Title: tubb4b – Tubulin beta chain in Danio rerio

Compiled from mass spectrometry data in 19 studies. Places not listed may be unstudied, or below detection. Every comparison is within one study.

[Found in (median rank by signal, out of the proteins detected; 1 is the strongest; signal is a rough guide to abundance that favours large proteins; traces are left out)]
* PAC2 cells | #8 of 6400 (1 study)
* sperm | #14 of 4700 (1 study)
* telencephalon | #6 of 700 (1 study)
* endothelial cells | #15 of 2000 (1 study)
* tectum and habenula | #10 of 720 (1 study)
* larval trunk | #30 of 5700 (1 study)
* medulla oblongata | #11 of 580 (1 study)
* embryo | #20 of 1500 (3 studies, 14 to 220)
* eye | #32 of 1700 (2 studies, 19 to 46)
* testis | #39 of 1100 (1 study)
* larva | #43 of 1300 (1 study)
* liver | #100 of 5200 (1 study)
* atrium | #100 of 5300 (1 study)
* ventricle | #140 of 5000 (1 study)
* heart | #110 of 1200 (1 study)
* heart ventricle | #130 of 440 (1 study)

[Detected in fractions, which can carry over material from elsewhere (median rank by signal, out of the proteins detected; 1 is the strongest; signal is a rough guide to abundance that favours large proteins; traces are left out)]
* brain, myelin | #6 of 480 (1 study)
* lens, cortex | #81 of 1600 (1 study)
* retina photoreceptors, outer segments | #87 of 1000 (1 study)
* lens, nucleus | #120 of 1500 (1 study)
* skeletal muscle, mitochondria | #240 of 1100 (1 study)